**GH08630p (Ktl) in Drosophila melanogaster**

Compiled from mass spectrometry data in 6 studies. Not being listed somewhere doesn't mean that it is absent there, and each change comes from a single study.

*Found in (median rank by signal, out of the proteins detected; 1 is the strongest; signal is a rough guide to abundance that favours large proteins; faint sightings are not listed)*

- head; rank 380 of 5300 (3 studies, 310 to 450)
- prepupa; rank 2400 of 6900 (1 study)
- larva; rank 2300 of 5100 (2 studies, 1800 to 2800)

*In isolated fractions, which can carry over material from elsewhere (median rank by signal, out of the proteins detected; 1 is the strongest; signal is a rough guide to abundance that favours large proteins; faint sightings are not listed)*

- brain, mitochondria; rank 140 of 2000 (1 study)

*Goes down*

- Drosophila melanogaster prepupae; Lsp2 knockdown vs control: 1.7x (n=6)